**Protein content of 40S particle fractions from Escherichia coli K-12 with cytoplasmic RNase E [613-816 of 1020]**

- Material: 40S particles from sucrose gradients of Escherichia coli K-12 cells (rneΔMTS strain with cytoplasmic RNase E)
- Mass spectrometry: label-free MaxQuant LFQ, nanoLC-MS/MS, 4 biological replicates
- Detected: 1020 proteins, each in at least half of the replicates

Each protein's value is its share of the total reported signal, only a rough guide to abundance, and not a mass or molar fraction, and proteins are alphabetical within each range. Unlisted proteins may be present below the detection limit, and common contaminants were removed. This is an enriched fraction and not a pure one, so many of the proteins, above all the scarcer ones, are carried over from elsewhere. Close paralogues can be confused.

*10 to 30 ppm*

| gene name | accession | description | usual location |
| --- | --- | --- | --- |
| agp | P19926 | Glucose-1-phosphatase | periplasm |
| amiA | P36548 | N-acetylmuramoyl-L-alanine amidase AmiA | periplasm |
| aroB | P07639 | 3-dehydroquinate synthase | cytoplasm |
| asd | P0A9Q9 | Aspartate-semialdehyde dehydrogenase |  |
| betB | P17445 | Betaine aldehyde dehydrogenase |  |
| bglX | P33363 | Periplasmic beta-glucosidase | periplasm |
| cpdB | P08331 | 2',3'-cyclic-nucleotide 2'-phosphodiesterase/3'-nucleotidase | periplasm |
| crl | P24251 | Sigma factor-binding protein Crl | cytoplasm |
| cspD | P0A968 | Cold shock-like protein CspD | cytoplasm |
| ddlB | P07862 | D-alanine--D-alanine ligase B | cytoplasm |
| dkgA | Q46857 | Methylglyoxal reductase DkgA | cytoplasm |
| dsbB | P0A6M2 | Disulfide bond formation protein B | cell inner membrane |
| dtpA | P77304 | Dipeptide and tripeptide permease A | cell inner membrane |
| dxr | P45568 | 1-deoxy-D-xylulose 5-phosphate reductoisomerase |  |
| elyC | P0AB01 | Envelope biogenesis factor ElyC | cell inner membrane |
| era | P06616 | GTPase Era | cytoplasm and cell inner membrane |
| exbD | P0ABV2 | Biopolymer transport protein ExbD | cell inner membrane |
| fadR | P0A8V6 | Fatty acid metabolism regulator protein | cytoplasm |
| fdhE | P13024 | Protein FdhE | cytoplasm |
| fecE | P15031 | Fe(3+) dicitrate transport ATP-binding protein FecE | cell inner membrane |
| fmt | P23882 | Methionyl-tRNA formyltransferase |  |
| folX | P0AC19 | Dihydroneopterin triphosphate 2'-epimerase |  |
| fumA | P0AC33 | Fumarate hydratase class I, aerobic |  |
| gabD | P25526 | Succinate-semialdehyde dehydrogenase [NADP(+)] GabD |  |
| galF | P0AAB6 | UTP--glucose-1-phosphate uridylyltransferase |  |
| galU | P0AEP3 | UTP--glucose-1-phosphate uridylyltransferase |  |
| gcvP | P33195 | Glycine dehydrogenase (decarboxylating) |  |
| glnB | P0A9Z1 | Nitrogen regulatory protein P-II 1 |  |
| glpT | P08194 | Glycerol-3-phosphate transporter | cell inner membrane |
| grxB | P0AC59 | Glutaredoxin 2 |  |
| hldE | P76658 | Bifunctional protein HldE |  |
| hslJ | P52644 | Heat shock protein HslJ |  |
| kdsB | P04951 | 3-deoxy-manno-octulosonate cytidylyltransferase | cytoplasm |
| kgtP | P0AEX3 | Alpha-ketoglutarate permease | cell inner membrane |
| ligA | P15042 | DNA ligase |  |
| lolE | P75958 | Lipoprotein-releasing system transmembrane protein LolE | cell inner membrane |
| luxS | P45578 | S-ribosylhomocysteine lyase |  |
| lysR | P03030 | Transcriptional activator protein LysR | cytoplasm |
| manY | P69801 | PTS system mannose-specific EIIC component | cell inner membrane |
| metI | P31547 | D-methionine transport system permease protein MetI | cell inner membrane |
| mnmA | P25745 | tRNA-specific 2-thiouridylase MnmA | cytoplasm |
| mrp | P0AF08 | Iron-sulfur cluster carrier protein |  |
| mscK | P77338 | Mechanosensitive channel MscK | cell inner membrane |
| murE | P22188 | UDP-N-acetylmuramoyl-L-alanyl-D-glutamate--2,6-diaminopimelate ligase | cytoplasm |
| nagD | P0AF24 | Ribonucleotide monophosphatase NagD |  |
| narY | P19318 | Respiratory nitrate reductase 2 beta chain | cell membrane |
| oppC | P0AFH6 | Oligopeptide transport system permease protein OppC | cell inner membrane |
| oppF | P77737 | Oligopeptide transport ATP-binding protein OppF | cell inner membrane |
| panD | P0A790 | Aspartate 1-decarboxylase | cytoplasm |
| pdxB | P05459 | Erythronate-4-phosphate dehydrogenase | cytoplasm |
| pmbA | P0AFK0 | Metalloprotease PmbA | cytoplasm |
| potC | P0AFK6 | Spermidine/putrescine transport system permease protein PotC | cell inner membrane |
| proB | P0A7B5 | Glutamate 5-kinase | cytoplasm |
| proC | P0A9L8 | Pyrroline-5-carboxylate reductase | cytoplasm |
| proX | P0AFM2 | Glycine betaine/proline betaine-binding periplasmic protein | periplasm |
| purR | P0ACP7 | HTH-type transcriptional repressor PurR |  |
| purU | P37051 | Formyltetrahydrofolate deformylase |  |
| recN | P05824 | DNA repair protein RecN | cytoplasm |
| rfbC | P37745 | dTDP-4-dehydrorhamnose 3,5-epimerase |  |
| ribE | P61714 | 6,7-dimethyl-8-ribityllumazine synthase |  |
| rimO | P0AEI4 | Ribosomal protein uS12 methylthiotransferase RimO | cytoplasm |
| rlmJ | P37634 | Ribosomal RNA large subunit methyltransferase J |  |
| rsmB | P36929 | Ribosomal RNA small subunit methyltransferase B | cytoplasm |
| sdhC | P69054 | Succinate dehydrogenase cytochrome b556 subunit | cell inner membrane |
| serA | P0A9T0 | D-3-phosphoglycerate dehydrogenase |  |
| sseA | P31142 | 3-mercaptopyruvate sulfurtransferase | cytoplasm |
| tatE | P0A843 | Sec-independent protein translocase protein TatE | cell inner membrane |
| thyA | P0A884 | Thymidylate synthase | cytoplasm |
| uvrB | P0A8F8 | UvrABC system protein B | cytoplasm |
| wecC | P27829 | UDP-N-acetyl-D-mannosamine dehydrogenase |  |
| yajO | P77735 | 1-deoxyxylulose-5-phosphate synthase YajO |  |
| ybaL | P39830 | Putative cation/proton antiporter YbaL | cell inner membrane |
| ybbO | P0AFP4 | Uncharacterized oxidoreductase YbbO |  |
| ybhG | P75777 | UPF0194 membrane protein YbhG | periplasm |
| yceD | P0AB28 | Large ribosomal RNA subunit accumulation protein YceD |  |
| yciO | P0AFR4 | Uncharacterized protein YciO |  |
| ydjA | P0ACY1 | Putative NAD(P)H nitroreductase YdjA |  |
| yeeN | P0A8A2 | Probable transcriptional regulatory protein YeeN | cytoplasm |
| yeiP | P0A6N8 | Elongation factor P-like protein |  |
| yejF | P33916 | Uncharacterized ABC transporter ATP-binding protein YejF |  |
| yggS | P67080 | Pyridoxal phosphate homeostasis protein |  |
| yghU | Q46845 | Disulfide-bond oxidoreductase YghU |  |
| ygiB | P0ADT2 | UPF0441 protein YgiB |  |
| ygiM | P0ADT8 | Uncharacterized protein YgiM | membrane |
| yheS | P63389 | Probable ATP-binding protein YheS |  |
| yhjJ | P37648 | Protein YhjJ | periplasm |
| yiaD | P37665 | Probable lipoprotein YiaD | cell inner membrane and cell outer membrane |
| ykfA | P75678 | Uncharacterized protein YkfA |  |
| yoaE | P0AEC0 | UPF0053 inner membrane protein YoaE | cell inner membrane |
| ytfB | P39310 | Cell division protein YtfB | cell inner membrane |

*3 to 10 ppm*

| gene name | accession | name | usual location |
| --- | --- | --- | --- |
| accA | P0ABD5 | Acetyl-coenzyme A carboxylase carboxyl transferase subunit alpha | cytoplasm |
| acs | P27550 | Acetyl-coenzyme A synthetase |  |
| add | P22333 | Adenosine deaminase |  |
| artI | P30859 | Putative ABC transporter arginine-binding protein 2 | periplasm |
| artJ | P30860 | ABC transporter arginine-binding protein 1 | periplasm |
| asmA | P28249 | Protein AsmA | cell inner membrane |
| cnoX | P77395 | Chaperedoxin |  |
| csdA | Q46925 | Cysteine desulfurase CsdA |  |
| csrA | P69913 | Carbon storage regulator | cytoplasm |
| cysB | P0A9F3 | HTH-type transcriptional regulator CysB | cytoplasm |
| dcm | P0AED9 | DNA-cytosine methyltransferase |  |
| dcp | P24171 | Dipeptidyl carboxypeptidase | cytoplasm |
| dedD | P09549 | Cell division protein DedD | cell inner membrane |
| der | P0A6P5 | GTPase Der |  |
| dnaA | P03004 | Chromosomal replication initiator protein DnaA | cytoplasm and nucleoid |
| dnaE | P10443 | DNA polymerase III subunit alpha | cytoplasm |
| dppA | P23847 | Dipeptide-binding protein | periplasm |
| dusA | P32695 | tRNA-dihydrouridine(20/20a) synthase |  |
| dut | P06968 | Deoxyuridine 5'-triphosphate nucleotidohydrolase | cytoplasm |
| epmA | P0A8N7 | Elongation factor P--(R)-beta-lysine ligase |  |
| galM | P0A9C3 | Aldose 1-epimerase | cytoplasm |
| ghrB | P37666 | Glyoxylate/hydroxypyruvate reductase B | cytoplasm |
| glcB | P37330 | Malate synthase G | cytoplasm |
| glk | P0A6V8 | Glucokinase | cytoplasm |
| glsA1 | P77454 | Glutaminase 1 |  |
| gpmB | P0A7A2 | Probable phosphoglycerate mutase GpmB |  |
| gshA | P0A6W9 | Glutamate--cysteine ligase |  |
| hemC | P06983 | Porphobilinogen deaminase |  |
| hflX | P25519 | GTPase HflX | cytoplasm |
| iscR | P0AGK8 | HTH-type transcriptional regulator IscR |  |
| iscU | P0ACD4 | Iron-sulfur cluster assembly scaffold protein IscU |  |
| ispG | P62620 | 4-hydroxy-3-methylbut-2-en-1-yl diphosphate synthase (flavodoxin) |  |
| ispU | P60472 | Ditrans,polycis-undecaprenyl-diphosphate synthase ((2E,6E)-farnesyl-diphosphate specific) |  |
| kdsC | P0ABZ4 | 3-deoxy-D-manno-octulosonate 8-phosphate phosphatase KdsC |  |
| lpxA | P0A722 | Acyl-[acyl-carrier-protein]--UDP-N-acetylglucosamine O-acyltransferase | cytoplasm |
| lpxC | P0A725 | UDP-3-O-acyl-N-acetylglucosamine deacetylase |  |
| lsrF | P76143 | 3-hydroxy-5-phosphonooxypentane-2,4-dione thiolase | cytoplasm |
| manA | P00946 | Mannose-6-phosphate isomerase | cytoplasm |
| mglB | P0AEE5 | D-galactose/methyl-galactoside binding periplasmic protein MglB | periplasm |
| mltA | P0A935 | Membrane-bound lytic murein transglycosylase A | cell outer membrane |
| mnmE | P25522 | tRNA modification GTPase MnmE | cytoplasm |
| moeA | P12281 | Molybdopterin molybdenumtransferase |  |
| mprA | P0ACR9 | Transcriptional repressor MprA |  |
| mtlD | P09424 | Mannitol-1-phosphate 5-dehydrogenase |  |
| murC | P17952 | UDP-N-acetylmuramate--L-alanine ligase | cytoplasm |
| nadC | P30011 | Nicotinate-nucleotide pyrophosphorylase [carboxylating] |  |
| nagB | P0A759 | Glucosamine-6-phosphate deaminase |  |
| nfrA | P31600 | Bacteriophage adsorption protein A | cell outer membrane |
| nhaB | P0AFA7 | Na(+)/H(+) antiporter NhaB | cell inner membrane |
| nuoA | P0AFC3 | NADH-quinone oxidoreductase subunit A | cell inner membrane |
| nuoE | P0AFD1 | NADH-quinone oxidoreductase subunit E |  |
| nuoI | P0AFD6 | NADH-quinone oxidoreductase subunit I | cell inner membrane |
| nusB | P0A780 | Transcription antitermination protein NusB |  |
| ompX | P0A917 | Outer membrane protein X | cell outer membrane |
| parE | P20083 | DNA topoisomerase 4 subunit B |  |
| pdxJ | P0A794 | Pyridoxine 5'-phosphate synthase | cytoplasm |
| plaP | P0AA47 | Low-affinity putrescine importer PlaP | cell inner membrane |
| ppiC | P0A9L5 | Peptidyl-prolyl cis-trans isomerase C | cytoplasm |
| prmB | P39199 | Ribosomal protein uL3 glutamine methyltransferase |  |
| pstS | P0AG82 | Phosphate-binding protein PstS | periplasm |
| pth | P0A7D1 | Peptidyl-tRNA hydrolase | cytoplasm |
| pxpC | P75745 | 5-oxoprolinase subunit C |  |
| pyrF | P08244 | Orotidine 5'-phosphate decarboxylase |  |
| queA | P0A7F9 | S-adenosylmethionine:tRNA ribosyltransferase-isomerase | cytoplasm |
| queD | P65870 | 6-carboxy-5,6,7,8-tetrahydropterin synthase |  |
| rbsC | P0AGI1 | Ribose import permease protein RbsC | cell inner membrane |
| rbsD | P04982 | D-ribose pyranase | cytoplasm |
| rbsK | P0A9J6 | Ribokinase | cytoplasm |
| rcsB | P0DMC7 | Transcriptional regulatory protein RcsB |  |
| rcsD | P39838 | Phosphotransferase RcsD | cell inner membrane |
| rdsA | P37631 | Ribosomal RNA dihydrouridine synthase |  |
| rffG | P27830 | dTDP-glucose 4,6-dehydratase 2 |  |
| ribD | P25539 | Riboflavin biosynthesis protein RibD |  |
| rlmE | P0C0R7 | Ribosomal RNA large subunit methyltransferase E | cytoplasm |
| rob | P0ACI0 | Right origin-binding protein |  |
| rsgA | P39286 | Small ribosomal subunit biogenesis GTPase RsgA | cytoplasm |
| rsmE | P0AGL7 | Ribosomal RNA small subunit methyltransferase E | cytoplasm |
| sdaA | P16095 | L-serine dehydratase 1 |  |
| selD | P16456 | Selenide, water dikinase |  |
| seqA | P0AFY8 | Negative modulator of initiation of replication | cytoplasm |
| serC | P23721 | Phosphoserine aminotransferase | cytoplasm |
| speE | P09158 | Polyamine aminopropyltransferase | cytoplasm |
| sppA | P08395 | Protease 4 | cell inner membrane |
| sthA | P27306 | Soluble pyridine nucleotide transhydrogenase | cytoplasm |
| stpA | P0ACG1 | DNA-binding protein StpA | cytoplasm and nucleoid |
| tatC | P69423 | Sec-independent protein translocase protein TatC | cell inner membrane |
| tdk | P23331 | Thymidine kinase | cytoplasm |
| treB | P36672 | PTS system trehalose-specific EIIBC component | cell inner membrane |
| trmD | P0A873 | tRNA (guanine-N(1)-)-methyltransferase | cytoplasm |
| truD | Q57261 | tRNA pseudouridine synthase D |  |
| ubiJ | P0ADP7 | Ubiquinone biosynthesis accessory factor UbiJ | cytoplasm |
| usg | P08390 | USG-1 protein |  |
| uup | P43672 | ATP-binding protein Uup | cytoplasm |
| waaC | P24173 | Lipopolysaccharide heptosyltransferase 1 | cell inner membrane |
| waaQ | P25742 | Lipopolysaccharide heptosyltransferase 3 |  |
| wbbJ | P37750 | Putative lipopolysaccharide biosynthesis O-acetyl transferase WbbJ |  |
| wecE | P27833 | dTDP-4-amino-4,6-dideoxygalactose transaminase |  |
| wecG | P27836 | UDP-N-acetyl-D-mannosaminuronic acid transferase |  |
| xthA | P09030 | Exodeoxyribonuclease III |  |
| ybeD | P0A8J4 | UPF0250 protein YbeD |  |
| ybiB | P30177 | Uncharacterized protein YbiB |  |
| ybiW | P75793 | Probable dehydratase YbiW |  |
| ycfH | P0AFQ7 | Uncharacterized metal-dependent hydrolase YcfH |  |
| ycfP | P0A8E1 | UPF0227 protein YcfP |  |
| yciA | P0A8Z0 | Acyl-CoA thioester hydrolase YciA |  |
| yciC | P21365 | UPF0259 membrane protein YciC | cell inner membrane |
| yciY | A5A613 | Uncharacterized protein YciY |  |
| ydgH | P76177 | Protein YdgH |  |
| yebC | P0A8A0 | Probable transcriptional regulatory protein YebC | cytoplasm |
| yfeX | P76536 | Dye-decolorizing peroxidase YfeX | cytoplasm |
| ygaP | P55734 | Thiosulfate sulfurtransferase YgaP | cell inner membrane |
| yghA | P0AG84 | Uncharacterized oxidoreductase YghA |  |
| yoaB | P0AEB7 | RutC family protein YoaB |  |
| yqhD | Q46856 | NADPH-dependent aldehyde reductase YqhD |  |